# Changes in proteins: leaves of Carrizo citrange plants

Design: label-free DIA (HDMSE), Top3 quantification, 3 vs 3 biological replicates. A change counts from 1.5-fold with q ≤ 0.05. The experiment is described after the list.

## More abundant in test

| gene or accession | description | factor | same direction in |
| --- | --- | --- | --- |
| XP_006486645.1 | endochitinase-like | 330x | 3/3 |
| XP_006488309.1 | 17.4 kda class i heat shock protein-like | 48x | 3/3 |
| XP_006469964.1 | Small heat shock protein, chloroplastic | 32x | 3/3 |
| XP_006478285.1 | 22.0 kDa heat shock protein | 9.8x | 3/3 |
| XP_006493186.1 | Small heat shock protein, chloroplastic isoform x1 | 9.6x | 3/3 |
| XP_006486883.1 | probable zinc metallopeptidase EGY3, chloroplastic | 7.5x | 3/3 |
| XP_006490631.1 | Heat shock protein 83 | 6.9x | 3/3 |
| XP_006469891.1 | Adp,atp carrier protein 3, mitochondrial | 6.8x | 3/3 |
| XP_006478134.1 | Kunitz trypsin inhibitor 2 | 6.8x | 3/3 |
| XP_006488426.1 | 18.2 kDa class I heat shock protein | 6.6x | 3/3 |
| XP_006480440.1 | Thioredoxin f-type, chloroplastic-like | 6.5x | 3/3 |
| XP_006480586.1 | L-ascorbate peroxidase 2, cytosolic | 6.4x | 3/3 |
| XP_006488930.1 | Tubulin alpha-1 chain | 6x | 3/3 |
| XP_006474456.1 | 17.3 kda class ii heat shock protein-like | 4.6x | 3/3 |
| XP_006475932.1 | Seed lectin-like | 4.5x | 3/3 |
| XP_006487844.1 | Dnaj protein homolog anj1 | 4.4x | 3/3 |
| XP_006465387.1 | Cytochrome c oxidase subunit 5b-1, mitochondrial isoform x2 | 4.3x | 3/3 |
| XP_006477944.1 | 60s ribosomal protein l18a isoform x2 | 4.2x | 3/3 |
| XP_006476504.1 | Heat shock protein 83-like | 4.1x | 3/3 |
| XP_006477255.1 | Hsp70-hsp90 organizing protein 3-like | 3.7x | 3/3 |
| XP_006490248.1 | Enolase-like isoform x2 | 3.6x | 3/3 |
| XP_006473192.1 | 50s ribosomal protein l21, chloroplastic | 3.6x | 3/3 |
| XP_006487560.1 | Uncharacterized protein loc102622193 | 3.4x | 3/3 |
| XP_006473576.1 | Cysteine proteinase cot44 isoform x2 | 3.3x | 3/3 |
| XP_006467325.1 | Multicystatin | 3.2x | 3/3 |
| XP_006469595.2 | Protein disulfide isomerase-like 2-3 | 3.2x | 3/3 |
| XP_006474046.1 | V-type proton ATPase subunit D | 3.1x | 3/3 |
| XP_006477653.1 | Chaperone protein clpb1 | 3x | 3/3 |
| XP_006494578.1 | Caffeic acid 3-o-methyltransferase-like | 3x | 3/3 |
| XP_006489316.1 | Stem-specific protein tsjt1 | 2.9x | 3/3 |
| XP_006477979.1 | Probable glutathione s-transferase | 2.8x | 3/3 |
| XP_006479484.1 | Methylesterase 17-like | 2.7x | 3/3 |
| XP_006487264.1 | Nadp-dependent d-sorbitol-6-phosphate dehydrogenase-like | 2.7x | 3/3 |
| XP_006486447.1 | 7-deoxyloganetic acid glucosyltransferase | 2.7x | 3/3 |
| XP_006493956.1 | Chloroplastic lipocalin | 2.7x | 3/3 |
| XP_006465340.1 | Phospholipase d alpha isoform x1 | 2.7x | 3/3 |
| XP_006488046.1 | Rubisco large subunit-binding protein subunit alpha | 2.7x | 3/3 |
| XP_006471654.1 | Probable aldo-keto reductase 1 isoform x3 | 2.7x | 3/3 |
| XP_006490614.1 | protein SGT1 homolog B | 2.5x | 3/3 |
| XP_015387465.1 | Probable nucleoredoxin 1 isoform x2 | 2.5x | 3/3 |
| XP_006469732.1 | beta-amylase | 2.4x | 3/3 |
| XP_006493620.1 | Protein dj-1 homolog b-like | 2.4x | 3/3 |
| XP_006485696.1 | uncharacterized protein LOC102623761 isoform X3 | 2.4x | 3/3 |
| XP_024949378.1 | protein DJ-1 homolog B-like | 2.4x | 3/3 |
| XP_006480766.1 | Probable mediator of rna polymerase ii transcription subunit 37e | 2.3x | 3/3 |
| XP_006482689.1 | Chaperone protein clpb3, chloroplastic isoform x1 | 2.3x | 3/3 |
| XP_006486101.1 | Actin | 2.3x | 3/3 |
| XP_006486723.1 | Probable aquaporin pip2-8 | 2.3x | 3/3 |
| XP_006484274.1 | Heat shock protein 90-5, chloroplastic | 2.2x | 3/3 |
| XP_006472764.1 | lysM domain-containing GPI-anchored protein 1 | 2.2x | 3/3 |
| XP_006474448.1 | Aminopeptidase m1 | 2.2x | 3/3 |
| XP_006472827.1 | Uncharacterized protein loc102617553 | 2.1x | 3/3 |
| XP_006491749.1 | Acetylornithine deacetylase | 2.1x | 3/3 |
| XP_006472182.1 | Gtp-binding protein sar1a | 2x | 3/3 |
| XP_006469814.1 | Cytochrome b6-f complex iron-sulfur subunit, chloroplastic | 2x | 3/3 |
| XP_006484235.1 | Probable udp-arabinopyranose mutase 2 | 2x | 3/3 |
| XP_006473010.1 | Annexin d2-like | 2x | 3/3 |
| XP_006465620.1 | Photosystem i reaction center subunit vi-2, chloroplastic | 1.9x | 3/3 |
| XP_006476337.1 | Luminal-binding protein 5 | 1.9x | 3/3 |
| XP_024953060.1 | Biotin carboxylase 2, chloroplastic isoform x2 | 1.9x | 3/3 |
| XP_006480359.1 | 40s ribosomal protein s3a | 1.8x | 3/3 |
| XP_006465548.1 | Heat shock 70 kda protein 14 | 1.8x | 3/3 |
| XP_006470414.1 | 5-methyltetrahydropteroyltriglutamate--homocysteine methyltransferase | 1.8x | 3/3 |
| XP_024952734.1 | Probable aldo-keto reductase 1 isoform x1 | 1.8x | 3/3 |
| XP_006492841.1 | Activator of 90 kda heat shock protein atpase homolog | 1.8x | 3/3 |
| XP_006472186.1 | Calreticulin | 1.7x | 3/3 |
| XP_006465892.1 | Proteasome subunit alpha type-6 | 1.7x | 3/3 |
| XP_006486753.1 | proteasome subunit alpha type-7 | 1.7x | 3/3 |
| XP_006484806.1 | Peptidyl-prolyl cis-trans isomerase fkbp62 | 1.6x | 3/3 |
| XP_006492530.1 | Selenium-binding protein 3 | 1.6x | 3/3 |
| XP_006477263.1 | Fam10 family protein at4g22670 | 1.6x | 3/3 |
| XP_006472233.1 | Uncharacterized protein loc102631030 | 1.6x | 3/3 |
| XP_006492150.1 | Chaperonin cpn60-2, mitochondrial | 1.6x | 3/3 |
| XP_006488950.1 | Rubisco large subunit-binding protein subunit beta, chloroplastic | 1.6x | 3/3 |
| XP_006478547.1 | 2-alkenal reductase (nadp(+)-dependent)-like | 1.5x | 3/3 |

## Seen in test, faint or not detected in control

| gene or accession | name | replicates detected |
| --- | --- | --- |
| XP_015382444.2 | chlorophyll a-b binding protein of LHCII type 1 | 3/3 |
| XP_024953268.1 | eukaryotic initiation factor 4A-2 isoform X1 | 3/3 |
| XP_006484130.1 | nuclear transport factor 2B | 3/3 |
| XP_024956501.1 | LOW QUALITY PROTEIN, aspartyl protease family protein At5g10770 | 3/3 |
| XP_006484043.1 | 3-oxoacyl-acyl-carrier-protein reductase 4 | 3/3 |
| XP_006494935.1 | alcohol dehydrogenase-like 7 | 3/3 |
| XP_006473246.1 | patellin-3 | 3/3 |
| XP_006471940.1 | histone H2AX | 3/3 |
| XP_024955499.1 | ubiquitin-conjugating enzyme E2 28 isoform X3 | 3/3 |
| XP_024952656.1 | 17.4 kDa class III heat shock protein | 3/3 |
| XP_015389343.2 | LOW QUALITY PROTEIN, 40S ribosomal protein S2-4 | 3/3 |
| XP_024953920.1 | anthranilate N-methyltransferase-like | 3/3 |
| XP_006474169.1 | mitochondrial outer membrane protein porin 4 | 3/3 |
| XP_006467758.1 | auxin-repressed 12.5 kDa protein isoform X2 | 3/3 |
| XP_006481819.1 | 60S acidic ribosomal protein P2-4 | 3/3 |
| XP_006484905.1 | 4-hydroxyphenylpyruvate dioxygenase | 3/3 |
| XP_006480920.1 | class I heat shock protein-like | 3/3 |
| XP_006486063.1 | ras-related protein RABE1a-like | 3/3 |
| XP_006468676.1 | alpha-galactosidase 1-like | 3/3 |
| XP_006492091.1 | pyrophosphate-energized vacuolar membrane proton pump | 3/3 |
| XP_006469375.1 | 60S ribosomal protein L5 | 3/3 |
| XP_015385686.2 | 21 kDa seed protein-like | 3/3 |
| XP_006479999.1 | probable pectinesterase/pectinesterase inhibitor 7 | 3/3 |
| XP_006493641.1 | ervatamin-B-like | 3/3 |
| XP_006474154.1 | probable xyloglucan endotransglucosylase/hydrolase protein 23 | 3/3 |
| XP_006467463.1 | calcyclin-binding protein isoform X1 | 3/3 |
| XP_006494775.1 | chaperone protein ClpB1-like | 3/3 |
| XP_006464964.1 | 60S ribosomal protein L10 | 3/3 |
| XP_024954597.1 | anthranilate N-methyltransferase-like isoform X2 | 3/3 |
| XP_015387776.1 | superoxide dismutase Fe, chloroplastic-like isoform X4 | 3/3 |

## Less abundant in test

| gene or accession | name | factor | same direction in |
| --- | --- | --- | --- |
| XP_006480941.1 | 60s ribosomal protein l35a-1 | 15x | 3/3 |
| XP_006474161.1 | Probable xyloglucan endotransglucosylase/hydrolase protein 23 | 8.1x | 3/3 |
| P49043 | Vacuolar-processing enzyme | 7.7x | 3/3 |
| XP_006491364.1 | granule-bound starch synthase 1, chloroplastic/amyloplastic | 6.4x | 3/3 |
| XP_006493629.1 | Endochitinase ep3-like | 5.9x | 3/3 |
| XP_006490701.1 | non-functional NADPH-dependent codeinone reductase 2-like | 5.3x | 2/2 |
| XP_006466405.1 | Probable xyloglucan endotransglucosylase/hydrolase protein 6 | 5x | 3/3 |
| XP_006472557.1 | Thylakoid lumenal 29 kda protein, chloroplastic isoform x1 | 4.6x | 3/3 |
| XP_006469674.1 | L-ascorbate oxidase homolog isoform X3 | 4.6x | 3/3 |
| XP_006488418.1 | Universal stress protein phos32-like | 4.5x | 3/3 |
| XP_006493585.1 | Delta-1-pyrroline-5-carboxylate synthase-like isoform x2 | 4.4x | 3/3 |
| XP_006484538.1 | Serine carboxypeptidase-like 35 | 4.3x | 3/3 |
| XP_006487337.1 | probable cysteine protease RD19B | 4.3x | 2/2 |
| XP_006467672.1 | Gdsl esterase/lipase at5g45910 | 4.1x | 3/3 |
| XP_006492717.1 | Ervatamin-c | 3.9x | 3/3 |
| XP_006483510.1 | aspartyl protease family protein At5g10770-like | 3.7x | 3/3 |
| NP_001275845.1 | Beta-galactosidase | 3.5x | 3/3 |
| XP_006489579.1 | Basic 7s globulin-like | 3.2x | 3/3 |
| XP_006476962.1 | Gdsl esterase/lipase at3g48460 | 3.1x | 3/3 |
| XP_006481016.1 | clathrin light chain 3-like | 3.1x | 3/3 |
| XP_006474428.1 | eukaryotic initiation factor 4A-11 isoform X2 | 3.1x | 3/3 |
| XP_006482850.1 | Uncharacterized protein loc102610407 | 3x | 3/3 |
| XP_006485926.1 | Atp synthase subunit d, mitochondrial | 3x | 3/3 |
| XP_006479309.1 | uncharacterized protein At4g13200, chloroplastic | 2.9x | 3/3 |
| XP_015385701.1 | alpha-galactosidase-like isoform X2 | 2.9x | 3/3 |
| XP_024956321.1 | caffeic acid 3-O-methyltransferase-like | 2.9x | 3/3 |
| XP_006484597.1 | uncharacterized protein LOC102628651 isoform X1 | 2.9x | 2/2 |
| XP_006466183.1 | flavonol synthase/flavanone 3-hydroxylase | 2.9x | 3/3 |
| XP_006483150.1 | extracellular ribonuclease LE-like | 2.8x | 3/3 |
| XP_006485768.1 | Protein aspartic protease in guard cell 1 | 2.8x | 3/3 |
| XP_006469925.1 | 60S ribosomal protein L14-1-like | 2.7x | 3/3 |
| XP_006466732.1 | Probable xaa-pro aminopeptidase p isoform x1 | 2.7x | 3/3 |
| XP_006468997.1 | phospholipase A1-IIdelta | 2.7x | 2/2 |
| XP_006486757.1 | subtilisin-like protease SBT1.6 | 2.5x | 3/3 |
| XP_006483536.1 | Probable phospholipid hydroperoxide glutathione peroxidase | 2.5x | 3/3 |
| XP_006492082.1 | Uncharacterized protein loc102621535 | 2.5x | 3/3 |
| XP_006486806.1 | Proline iminopeptidase | 2.5x | 3/3 |
| XP_006465718.1 | Gdsl esterase/lipase apg-like | 2.4x | 3/3 |
| XP_006470332.1 | peroxidase P7-like | 2.4x | 3/3 |
| XP_006464764.1 | Non-functional nadph-dependent codeinone reductase 2-like | 2.3x | 3/3 |
| rpl14 | Large ribosomal subunit protein uL14c | 2.3x | 3/3 |
| XP_006491502.1 | Glucan endo-1,3-beta-glucosidase, basic isoform-like | 2.3x | 3/3 |
| XP_006493557.1 | Tropinone reductase homolog at5g06060-like | 2.2x | 3/3 |
| XP_024950574.1 | Berberine bridge enzyme-like 21 | 2.2x | 3/3 |
| XP_006480336.1 | Pectin acetylesterase 10-like | 2.2x | 3/3 |
| XP_006471636.1 | Pectin acetylesterase 8 | 2.2x | 3/3 |
| XP_006492439.1 | Pectin acetylesterase 6-like | 2.2x | 3/3 |
| XP_006465903.1 | Subtilisin-like protease sbt1.4 | 2.1x | 3/3 |
| XP_006472074.1 | Probable histone h2a.5 | 2.1x | 3/3 |
| XP_006489307.1 | basic 7S globulin-like | 2.1x | 3/3 |
| XP_006473782.1 | 1,4-alpha-glucan-branching enzyme 1, chloroplastic/amyloplastic-like isoform X5 | 2.1x | 3/3 |
| XP_024952186.1 | Serine carboxypeptidase-like 2 isoform x1 | 2.1x | 3/3 |
| XP_006492224.1 | Serine carboxypeptidase-like 20 | 2x | 3/3 |
| XP_006473741.2 | Prolyl endopeptidase-like | 2x | 3/3 |
| XP_006473275.1 | Cysteine proteinase rd21a | 2x | 3/3 |
| XP_006484596.1 | Alcohol dehydrogenase-like 2 | 2x | 3/3 |
| XP_006477256.1 | Elongation factor g-2, chloroplastic | 2x | 3/3 |
| XP_006492909.1 | Proteasome subunit alpha type-4 | 1.9x | 3/3 |
| XP_006482131.1 | Glutathione s-transferase dhar3, chloroplastic | 1.9x | 3/3 |
| rps19 | Small ribosomal subunit protein uS19c | 1.8x | 3/3 |
| XP_006477094.1 | Expansin-like b1 | 1.8x | 3/3 |
| XP_006471624.1 | Atp-dependent clp protease proteolytic subunit 4, chloroplastic | 1.8x | 3/3 |
| XP_006481040.1 | Probable pyridoxal 5'-phosphate synthase subunit pdx1 | 1.7x | 3/3 |
| XP_006472543.1 | 28 kDa ribonucleoprotein, chloroplastic | 1.7x | 3/3 |
| XP_006469685.1 | Aconitate hydratase, cytoplasmic isoform x1 | 1.7x | 3/3 |
| XP_006476598.1 | Probable phospholipid hydroperoxide glutathione peroxidase | 1.6x | 3/3 |
| XP_006471203.1 | Cysteine proteinase inhibitor 5-like | 1.6x | 3/3 |
| XP_006492570.1 | Stromal 70 kda heat shock-related protein, chloroplastic | 1.6x | 3/3 |
| XP_006466351.1 | Serine hydroxymethyltransferase, mitochondrial-like | 1.6x | 3/3 |
| XP_006486397.1 | Ribulose bisphosphate carboxylase/oxygenase activase 1, chloroplastic isoform x1 | 1.6x | 3/3 |
| XP_006492675.1 | Peroxidase a2 | 1.6x | 3/3 |
| XP_006483030.1 | Pyruvate dehydrogenase e1 component subunit beta-1, mitochondrial | 1.6x | 3/3 |
| XP_006483938.1 | Glutamate--glyoxylate aminotransferase 2 | 1.5x | 3/3 |

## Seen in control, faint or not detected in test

| id | name | replicates detected |
| --- | --- | --- |
| XP_006467485.1 | 60S ribosomal protein L18a isoform X1 | 3/3 |
| XP_006471284.1 | 3-oxo-Delta(4,5)-steroid 5-beta-reductase-like isoform X1 | 3/3 |
| XP_006467757.1 | dormancy-associated protein 1 isoform X1 | 3/3 |
| XP_006472918.1 | alcohol dehydrogenase | 3/3 |
| XP_006488813.1 | cell wall / vacuolar inhibitor of fructosidase 1-like | 3/3 |
| XP_006466980.1 | proteasome subunit alpha type-7 | 3/3 |
| XP_006470214.1 | GDSL esterase/lipase At5g14450-like | 3/3 |
| XP_006465764.1 | NADH dehydrogenase ubiquinone 1 alpha subcomplex subunit 6 | 3/3 |
| XP_024952206.1 | tetraketide alpha-pyrone reductase 1-like isoform X3 | 3/3 |
| XP_006464413.1 | ras-related protein RABD2a | 3/3 |
| XP_006466826.1 | gamma carbonic anhydrase 1, mitochondrial | 3/3 |
| XP_006469548.1 | uncharacterized protein LOC102620682 | 3/3 |
| XP_006467061.1 | isocitrate dehydrogenase NAD regulatory subunit 1, mitochondrial | 3/3 |
| XP_024952735.1 | probable aldo-keto reductase 1 isoform X2 | 3/3 |
| XP_006476506.1 | probable polygalacturonase | 3/3 |
| XP_006484187.1 | 14-3-3-like protein GF14 iota isoform X3 | 3/3 |
| XP_006477900.1 | caffeic acid 3-O-methyltransferase-like | 3/3 |
| XP_006468946.1 | probable xyloglucan endotransglucosylase/hydrolase protein 5 | 3/3 |
| XP_006489581.2 | basic 7S globulin-like | 3/3 |
| XP_006481856.1 | 40S ribosomal protein S5-like | 3/3 |
| XP_006493443.1 | ribulose bisphosphate carboxylase/oxygenase activase, chloroplastic isoform X1 | 3/3 |
| XP_006487422.1 | peptidyl-prolyl cis-trans isomerase 1 | 3/3 |

The two groups: heat stress vs untreated control. Carrizo citrange plants were kept at 40°C for five days and their leaves compared with those of plants at control temperature. Heat denatures proteins and induces heat shock proteins, chaperones that prevent aggregation and help refolding. Carrizo is regarded as relatively tolerant of high temperatures.

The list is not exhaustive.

Several small heat shock proteins (17.4 kDa class I, chloroplastic sHSPs, 22 kDa HSP) rise strongly, together with HSP83, a DnaJ protein and the HSP70–HSP90 organizing protein, a classic heat-shock chaperone signature. Cell-wall remodelling enzymes such as xyloglucan endotransglucosylases, GDSL esterases and a pectin acetylesterase fall, as do vacuolar proteases including vacuolar-processing enzyme and RD19B. The very large fold for an endochitinase likely reflects near-undetectable levels in control leaves.